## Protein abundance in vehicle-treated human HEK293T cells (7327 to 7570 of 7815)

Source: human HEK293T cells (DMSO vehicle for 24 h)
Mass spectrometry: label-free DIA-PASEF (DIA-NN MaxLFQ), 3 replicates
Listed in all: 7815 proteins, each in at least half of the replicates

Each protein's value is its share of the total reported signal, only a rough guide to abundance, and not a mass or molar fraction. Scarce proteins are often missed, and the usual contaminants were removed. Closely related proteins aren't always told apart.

7327. GGACT (Gamma-glutamylaminecyclotransferase) | 4.8 ppm
7328. ATP1A3 (Sodium/potassium-transporting ATPase subunit alpha-3) | 4.8 ppm
7329. SLX1A (Structure-specific endonuclease subunit SLX1) | 4.8 ppm, seen in 2 of 3
7330. AKTIP (AKT-interacting protein) | 4.8 ppm
7331. RHOBTB3 (Rho-related BTB domain-containing protein 3) | 4.8 ppm
7332. RBL2 (Retinoblastoma-like protein 2) | 4.8 ppm
7333. MIEF2 (Mitochondrial dynamics protein MID49) | 4.8 ppm
7334. TRAPPC14 (Trafficking protein particle complex subunit 14) | 4.8 ppm
7335. POC1A (POC1 centriolar protein homolog A) | 4.8 ppm
7336. CCDC86 (Coiled-coil domain-containing protein 86) | 4.8 ppm, seen in 2 of 3
7337. ZDBF2 (DBF4-type zinc finger-containing protein 2) | 4.8 ppm
7338. NDFIP1 (NEDD4 family-interacting protein 1) | 4.8 ppm
7339. FRMD5 (FERM domain-containing protein 5) | 4.8 ppm
7340. GALNT14 (Polypeptide N-acetylgalactosaminyltransferase 14) | 4.8 ppm
7341. RGS19 (Regulator of G-protein signaling 19) | 4.8 ppm
7342. LGALS3 (Galectin-3) | 4.8 ppm
7343. TAF4B (Transcription initiation factor TFIID subunit 4B) | 4.8 ppm
7344. CCND2 (G1/S-specific cyclin-D2) | 4.7 ppm
7345. BAHD1 (Bromo adjacent homology domain-containing 1 protein) | 4.7 ppm
7346. HIVEP1 (Zinc finger protein 40) | 4.7 ppm
7347. HSPG2 (Basement membrane-specific heparan sulfate proteoglycan core protein) | 4.7 ppm
7348. VHL (von Hippel-Lindau disease tumor suppressor) | 4.7 ppm
7349. PRKX (cAMP-dependent protein kinase catalytic subunit PRKX) | 4.7 ppm
7350. TP73 (Tumor protein p73) | 4.7 ppm
7351. TRIM23 (E3 ubiquitin-protein ligase TRIM23) | 4.7 ppm
7352. CNTLN (Centlein) | 4.7 ppm
7353. MYO5B (Unconventional myosin-Vb) | 4.7 ppm
7354. ZFAND5 (AN1-type zinc finger protein 5) | 4.7 ppm, seen in 2 of 3
7355. JMJD7 (Bifunctional peptidase and (3S)-lysyl hydroxylase JMJD7) | 4.7 ppm
7356. ABCA3 (Phospholipid-transporting ATPase ABCA3) | 4.7 ppm
7357. CEP295 (Centrosomal protein of 295 kDa) | 4.7 ppm
7358. EDEM2 (ER degradation-enhancing alpha-mannosidase-like protein 2) | 4.7 ppm
7359. TK2 (Thymidine kinase 2, mitochondrial) | 4.7 ppm
7360. CENPP (Centromere protein P) | 4.7 ppm
7361. TENM4 (Teneurin-4) | 4.7 ppm
7362. KLHL17 (Kelch-like protein 17) | 4.7 ppm
7363. TRAF4 (TNF receptor-associated factor 4) | 4.6 ppm
7364. ARHGEF17 (Rho guanine nucleotide exchange factor 17) | 4.6 ppm
7365. JCAD (Junctional cadherin 5-associated protein) | 4.6 ppm
7366. MSRB3 (Methionine-R-sulfoxide reductase B3) | 4.6 ppm
7367. CDC25B (M-phase inducer phosphatase 2) | 4.6 ppm
7368. PPP3CC (Serine/threonine-protein phosphatase 2B catalytic subunit gamma isoform) | 4.6 ppm
7369. ZNF587B (Zinc finger protein 587B) | 4.6 ppm
7370. CHST12 (Carbohydrate sulfotransferase 12) | 4.6 ppm
7371. NEO1 (Neogenin) | 4.6 ppm
7372. CAMKMT (Calmodulin-lysine N-methyltransferase) | 4.6 ppm
7373. KMT5B (Histone-lysine N-methyltransferase KMT5B) | 4.6 ppm
7374. NAXD (ATP-dependent (S)-NAD(P)H-hydrate dehydratase) | 4.6 ppm
7375. SCMH1 (Polycomb protein SCMH1) | 4.6 ppm
7376. ZNF101 (Zinc finger protein 101) | 4.6 ppm
7377. MARCHF7 (E3 ubiquitin-protein ligase MARCHF7) | 4.6 ppm, seen in 2 of 3
7378. SLC25A44 (Solute carrier family 25 member 44) | 4.6 ppm
7379. MICAL1 ([F-actin]-monooxygenase MICAL1) | 4.6 ppm
7380. DMAC2 (Distal membrane-arm assembly complex protein 2) | 4.5 ppm
7381. NECTIN1 (Nectin-1) | 4.5 ppm
7382. HGFAC (Hepatocyte growth factor activator serine protease) | 4.5 ppm
7383. GPATCH3 (G patch domain-containing protein 3) | 4.5 ppm
7384. ANKRD10 (Ankyrin repeat domain-containing protein 10) | 4.5 ppm, seen in 2 of 3
7385. SIRT7 (NAD-dependent protein deacetylase sirtuin-7) | 4.5 ppm
7386. ZFTA (Zinc finger translocation-associated protein) | 4.5 ppm
7387. CCPG1 (Cell cycle progression protein 1) | 4.5 ppm
7388. FOXM1 (Forkhead box protein M1) | 4.5 ppm
7389. CHFR (E3 ubiquitin-protein ligase CHFR) | 4.5 ppm
7390. ESS2 (Splicing factor ESS-2 homolog) | 4.5 ppm
7391. ERF (ETS domain-containing transcription factor ERF) | 4.5 ppm
7392. KBTBD2 (Kelch repeat and BTB domain-containing protein 2) | 4.5 ppm
7393. SRRD (SRR1-like protein) | 4.5 ppm
7394. CCDC102A (Coiled-coil domain-containing protein 102A) | 4.5 ppm
7395. ENTR1 (Endosome-associated-trafficking regulator 1) | 4.5 ppm
7396. MRAS (Ras-related protein M-Ras) | 4.5 ppm
7397. DTWD1 (tRNA-uridine aminocarboxypropyltransferase 1) | 4.5 ppm, seen in 2 of 3
7398. ANKH (Mineralization regulator ANKH) | 4.5 ppm
7399. ENTPD6 (Ectonucleoside triphosphate diphosphohydrolase 6) | 4.5 ppm, seen in 2 of 3
7400. TBC1D12 (TBC1 domain family member 12) | 4.4 ppm
7401. ZNF708 (Zinc finger protein 708) | 4.4 ppm, seen in 2 of 3
7402. ZSWIM6 (Zinc finger SWIM domain-containing protein 6) | 4.4 ppm
7403. SETD9 (SET domain-containing protein 9) | 4.4 ppm
7404. ZMIZ1 (Zinc finger MIZ domain-containing protein 1) | 4.4 ppm
7405. NRXN3 (Neurexin-3) | 4.4 ppm
7406. ZNF14 (Zinc finger protein 14) | 4.4 ppm
7407. FAT3 (Protocadherin Fat 3) | 4.4 ppm
7408. PLXNA3 (Plexin-A3) | 4.4 ppm
7409. JRKL (Jerky protein homolog-like) | 4.4 ppm
7410. DOCK8 (Dedicator of cytokinesis protein 8) | 4.4 ppm
7411. TTC8 (Tetratricopeptide repeat protein 8) | 4.4 ppm, seen in 2 of 3
7412. CCNE1 (G1/S-specific cyclin-E1) | 4.4 ppm
7413. APPBP2 (Amyloid protein-binding protein 2) | 4.4 ppm
7414. CAMK2B (Calcium/calmodulin-dependent protein kinase type II subunit beta) | 4.4 ppm
7415. ZNF664 (Zinc finger protein 664) | 4.4 ppm
7416. FOXP2 (Forkhead box protein P2) | 4.3 ppm
7417. PRAME (Melanoma antigen preferentially expressed in tumors) | 4.3 ppm
7418. TRAK1 (Trafficking kinesin-binding protein 1) | 4.3 ppm, seen in 2 of 3
7419. TMEM183BP/TMEM183A (Putative transmembrane protein 183BP) | 4.3 ppm
7420. CLOCK (Circadian locomoter output cycles protein kaput) | 4.3 ppm
7421. MARK4 (MAP/microtubule affinity-regulating kinase 4) | 4.3 ppm
7422. DEF6 (Differentially expressed in FDCP 6 homolog) | 4.3 ppm
7423. INPP5J (Phosphatidylinositol 4,5-bisphosphate 5-phosphatase A) | 4.3 ppm
7424. FOXG1 (Forkhead box protein G1) | 4.3 ppm
7425. ZNF697 (Zinc finger protein 697) | 4.3 ppm
7426. DSC2 (Desmocollin-2) | 4.3 ppm
7427. LDHC (L-lactate dehydrogenase C chain) | 4.3 ppm
7428. FBXO17 (F-box only protein 17) | 4.3 ppm
7429. NXT1 (NTF2-related export protein 1) | 4.3 ppm
7430. COP1 (E3 ubiquitin-protein ligase COP1) | 4.3 ppm
7431. POLQ (DNA polymerase theta) | 4.3 ppm
7432. KLHL23 (Kelch-like protein 23) | 4.3 ppm
7433. DMTF1 (Cyclin-D-binding Myb-like transcription factor 1) | 4.3 ppm
7434. HSF2 (Heat shock factor protein 2) | 4.3 ppm
7435. SPIDR (DNA repair-scaffolding protein) | 4.3 ppm
7436. ADAP1 (Arf-GAP with dual PH domain-containing protein 1) | 4.3 ppm
7437. ZNF646 (Zinc finger protein 646) | 4.3 ppm
7438. SYT7 (Synaptotagmin-7) | 4.2 ppm
7439. STARD3 (StAR-related lipid transfer protein 3) | 4.2 ppm
7440. MSX2 (Homeobox protein MSX-2) | 4.2 ppm
7441. EFCAB14 (EF-hand calcium-binding domain-containing protein 14) | 4.2 ppm
7442. CDC25A (M-phase inducer phosphatase 1) | 4.2 ppm
7443. PRPH (Peripherin) | 4.2 ppm, seen in 2 of 3
7444. SMPD2 (Sphingomyelin phosphodiesterase 2) | 4.2 ppm
7445. AGGF1 (Angiogenic factor with G patch and FHA domains 1) | 4.2 ppm
7446. RECK (Reversion-inducing cysteine-rich protein with Kazal motifs) | 4.2 ppm
7447. STARD13 (StAR-related lipid transfer protein 13) | 4.2 ppm
7448. ARL14EP (ARL14 effector protein) | 4.2 ppm
7449. HIVEP2 (Transcription factor HIVEP2) | 4.2 ppm
7450. ZNF70 (Zinc finger protein 70) | 4.2 ppm
7451. TCTN2 (Tectonic-2) | 4.2 ppm
7452. PABPC4L (Polyadenylate-binding protein 4-like) | 4.2 ppm
7453. SNX21 (Sorting nexin-21) | 4.2 ppm
7454. PPRC1 (Peroxisome proliferator-activated receptor gamma coactivator-related protein 1) | 4.2 ppm
7455. CC2D2A (Coiled-coil and C2 domain-containing protein 2A) | 4.2 ppm
7456. TMEM62 (Transmembrane protein 62) | 4.2 ppm
7457. LRRC45 (Leucine-rich repeat-containing protein 45) | 4.2 ppm
7458. ATXN1 (Ataxin-1) | 4.2 ppm
7459. ICAM5 (Intercellular adhesion molecule 5) | 4.2 ppm
7460. CEP112 (Centrosomal protein of 112 kDa) | 4.1 ppm
7461. ZNF280B (Zinc finger protein 280B) | 4.1 ppm
7462. SRCIN1 (SRC kinase signaling inhibitor 1) | 4.1 ppm
7463. ETV6 (Transcription factor ETV6) | 4.1 ppm
7464. SLC36A1 (Proton-coupled amino acid transporter 1) | 4.1 ppm
7465. ITGA3 (Integrin alpha-3) | 4.1 ppm
7466. R3HDM4 (R3H domain-containing protein 4) | 4.1 ppm
7467. CREB3L2 (Cyclic AMP-responsive element-binding protein 3-like protein 2) | 4.1 ppm
7468. ING2 (Inhibitor of growth protein 2) | 4.1 ppm
7469. TYRO3 (Tyrosine-protein kinase receptor TYRO3) | 4.1 ppm
7470. KMT2E (Inactive histone-lysine N-methyltransferase 2E) | 4.1 ppm
7471. E2F7 (Transcription factor E2F7) | 4.1 ppm
7472. STN1 (CST complex subunit STN1) | 4.1 ppm
7473. CYP27C1 (Cytochrome P450 27C1) | 4.1 ppm
7474. UBXN2B (UBX domain-containing protein 2B) | 4.1 ppm
7475. CEP95 (Centrosomal protein of 95 kDa) | 4.1 ppm
7476. IQCJ-SCHIP1/SCHIP1 (IQCJ-SCHIP1 readthrough transcript protein) | 4 ppm
7477. MID1IP1 (Mid1-interacting protein 1) | 4 ppm
7478. ZYG11A (Protein zyg-11 homolog A) | 4 ppm
7479. EPHA3 (Ephrin type-A receptor 3) | 4 ppm
7480. PNMA2 (Paraneoplastic antigen Ma2) | 4 ppm, seen in 2 of 3
7481. FAM83B (Protein FAM83B) | 4 ppm
7482. RASSF7 (Ras association domain-containing protein 7) | 4 ppm
7483. THAP7 (THAP domain-containing protein 7) | 4 ppm
7484. OTX1 (Homeobox protein OTX1) | 4 ppm
7485. ZNF385A (Zinc finger protein 385A) | 4 ppm
7486. DAAM2 (Disheveled-associated activator of morphogenesis 2) | 4 ppm
7487. HMG20B (SWI/SNF-related matrix-associated actin-dependent regulator of chromatin subfamily E member 1-related) | 4 ppm
7488. SUMF1 (Formylglycine-generating enzyme) | 4 ppm
7489. ZFAND3 (AN1-type zinc finger protein 3) | 4 ppm
7490. ZNF620 (Zinc finger protein 620) | 4 ppm
7491. CSPP1 (Centrosome and spindle pole-associated protein 1) | 4 ppm
7492. FHOD3 (FH1/FH2 domain-containing protein 3) | 4 ppm
7493. LMBRD2 (G-protein coupled receptor-associated protein LMBRD2) | 3.9 ppm
7494. HOXA10 (Homeobox protein Hox-A10) | 3.9 ppm
7495. TTC31 (Tetratricopeptide repeat protein 31) | 3.9 ppm, seen in 2 of 3
7496. TIMP3 (Metalloproteinase inhibitor 3) | 3.9 ppm
7497. LZTS2 (Leucine zipper putative tumor suppressor 2) | 3.9 ppm
7498. FKTN (Ribitol-5-phosphate transferase FKTN) | 3.9 ppm
7499. BCLAF3 (BCLAF1 and THRAP3 family member 3) | 3.9 ppm
7500. HID1 (Protein HID1) | 3.9 ppm
7501. TGDS (dTDP-D-glucose 4,6-dehydratase) | 3.9 ppm
7502. RCBTB1 (RCC1 and BTB domain-containing protein 1) | 3.9 ppm
7503. RENBP (N-acylglucosamine 2-epimerase) | 3.9 ppm
7504. USP43 (Ubiquitin carboxyl-terminal hydrolase 43) | 3.9 ppm
7505. CAMK4 (Calcium/calmodulin-dependent protein kinase type IV) | 3.9 ppm
7506. CACNB3 (Voltage-dependent L-type calcium channel subunit beta-3) | 3.9 ppm
7507. STYX (Serine/threonine/tyrosine-interacting protein) | 3.9 ppm
7508. PLEKHB2 (Pleckstrin homology domain-containing family B member 2) | 3.9 ppm
7509. FAM135A (Protein FAM135A) | 3.9 ppm
7510. FGD4 (FYVE, RhoGEF and PH domain-containing protein 4) | 3.9 ppm
7511. LRP8 (Low-density lipoprotein receptor-related protein 8) | 3.9 ppm
7512. NTN1 (Netrin-1) | 3.8 ppm
7513. DMWD (Dystrophia myotonica WD repeat-containing protein) | 3.8 ppm
7514. BBS5 (BBSome complex member BBS5) | 3.8 ppm
7515. TMEM132E (Transmembrane protein 132E) | 3.8 ppm
7516. PRIMPOL (DNA-directed primase/polymerase protein) | 3.8 ppm
7517. TRMT12 (tRNA wybutosine-synthesizing protein 2 homolog) | 3.8 ppm
7518. AADAT (Kynurenine/alpha-aminoadipate aminotransferase, mitochondrial) | 3.8 ppm
7519. DUSP16 (Dual specificity protein phosphatase 16) | 3.8 ppm, seen in 2 of 3
7520. MATK (Megakaryocyte-associated tyrosine-protein kinase) | 3.8 ppm
7521. SORBS1 (Sorbin and SH3 domain-containing protein 1) | 3.8 ppm
7522. NFKBIL1 (NF-kappa-B inhibitor-like protein 1) | 3.8 ppm
7523. FBXL2 (F-box/LRR-repeat protein 2) | 3.8 ppm
7524. RNF115 (E3 ubiquitin-protein ligase RNF115) | 3.8 ppm
7525. EFNB3 (Ephrin-B3) | 3.8 ppm, seen in 2 of 3
7526. HERC3 (Probable E3 ubiquitin-protein ligase HERC3) | 3.7 ppm
7527. ZNF100 (Zinc finger protein 100) | 3.7 ppm, seen in 2 of 3
7528. NHS (Actin remodeling regulator NHS) | 3.7 ppm
7529. EIF2AK1 (Eukaryotic translation initiation factor 2-alpha kinase 1) | 3.7 ppm
7530. ADPRM (Manganese-dependent ADP-ribose/CDP-alcohol diphosphatase) | 3.7 ppm
7531. TRIB3 (Tribbles homolog 3) | 3.7 ppm, seen in 2 of 3
7532. FHIP1A (FHF complex subunit HOOK-interacting protein 1A) | 3.7 ppm
7533. REST (RE1-silencing transcription factor) | 3.7 ppm
7534. CDH1 (Cadherin-1) | 3.7 ppm, seen in 2 of 3
7535. SLC12A6 (Solute carrier family 12 member 6) | 3.7 ppm
7536. SLC49A4 (Solute carrier family 49 member 4) | 3.7 ppm
7537. LSM10 (U7 snRNA-associated Sm-like protein LSm10) | 3.7 ppm
7538. SULF1 (Extracellular sulfatase Sulf-1) | 3.7 ppm
7539. ZNF518B (Zinc finger protein 518B) | 3.7 ppm
7540. CERK (Ceramide kinase) | 3.7 ppm
7541. GCH1 (GTP cyclohydrolase 1) | 3.6 ppm
7542. TJAP1 (Tight junction-associated protein 1) | 3.6 ppm
7543. OPTN (Optineurin) | 3.6 ppm
7544. OPHN1 (Oligophrenin-1) | 3.6 ppm
7545. ASB1 (Ankyrin repeat and SOCS box protein 1) | 3.6 ppm
7546. SGSM3 (Small G protein signaling modulator 3) | 3.6 ppm
7547. CRELD1 (Protein disulfide isomerase CRELD1) | 3.6 ppm
7548. RNF146 (E3 ubiquitin-protein ligase RNF146) | 3.6 ppm
7549. TBC1D14 (TBC1 domain family member 14) | 3.6 ppm
7550. EDEM1 (ER degradation-enhancing alpha-mannosidase-like protein 1) | 3.6 ppm
7551. ZFP90 (Zinc finger protein 90 homolog) | 3.6 ppm, seen in 2 of 3
7552. KCTD20 (BTB/POZ domain-containing protein KCTD20) | 3.6 ppm
7553. HROB (Homologous recombination OB-fold protein) | 3.6 ppm
7554. FBXL14 (F-box/LRR-repeat protein 14) | 3.6 ppm
7555. MFHAS1 (Malignant fibrous histiocytoma-amplified sequence 1) | 3.6 ppm
7556. GUCY1A2 (Guanylate cyclase soluble subunit alpha-2) | 3.6 ppm
7557. TSC22D3 (TSC22 domain family protein 3) | 3.6 ppm, seen in 2 of 3
7558. GUCY1A1 (Guanylate cyclase soluble subunit alpha-1) | 3.6 ppm
7559. ZFAT (Zinc finger protein ZFAT) | 3.5 ppm
7560. CDCA5 (Sororin) | 3.5 ppm
7561. ETNK1 (Ethanolamine kinase 1) | 3.5 ppm, seen in 2 of 3
7562. ASIC1 (Acid-sensing ion channel 1) | 3.5 ppm
7563. PHLPP1 (PH domain leucine-rich repeat-containing protein phosphatase 1) | 3.5 ppm
7564. REXO5 (RNA exonuclease 5) | 3.5 ppm
7565. ZNF35 (Zinc finger protein 35) | 3.5 ppm
7566. ZNF771 (Zinc finger protein 771) | 3.5 ppm, seen in 2 of 3
7567. ANKRD9 (Ankyrin repeat domain-containing protein 9) | 3.5 ppm
7568. FBXO31 (F-box only protein 31) | 3.5 ppm, seen in 2 of 3
7569. LIMCH1 (LIM and calponin homology domains-containing protein 1) | 3.5 ppm
7570. TSHZ3 (Teashirt homolog 3) | 3.5 ppm, seen in 2 of 3